## Mus musculus Nwd1 NACHT domain- and WD repeat-containing protein 1

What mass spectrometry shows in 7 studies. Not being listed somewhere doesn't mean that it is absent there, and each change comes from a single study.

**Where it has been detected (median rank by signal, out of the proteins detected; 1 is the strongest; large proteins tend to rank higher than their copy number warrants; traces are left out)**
* cortical GFP-negative cells [rank 1600 of 3900 (2 studies, 780 to 2300)]
* olfactory bulb [rank 2400 of 3600 (1 study)]
* cerebellum [rank 4000 of 6000 (1 study)]
* brain [rank 6200 of 9400 (1 study)]

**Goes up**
* mouse RAW 264.7 macrophage cells | LPS (24 h) vs untreated | 1.7-fold (n=3)
* mouse RAW 264.7 macrophage cells | Jing Guan Fang extract plus LPS vs LPS alone | 2.3-fold (n=3)

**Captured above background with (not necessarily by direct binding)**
* biotinylated proteins captured from hippocampal CA1 pyramidal neurons of mice | PSD95 intrabody-TurboID vs control TurboID, AppNL-G-F mice, 6 months | quantified only in APP 6m PSD95 (n=4)

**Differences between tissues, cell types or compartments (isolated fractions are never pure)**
* Mus musculus | GFP-positive interneurons vs GFP-negative cells, both from sham mice | 3.2-fold lower (n=6)
* Mus musculus | GFP-positive interneurons vs GFP-negative cells, both sham | 4.9-fold higher (n=6)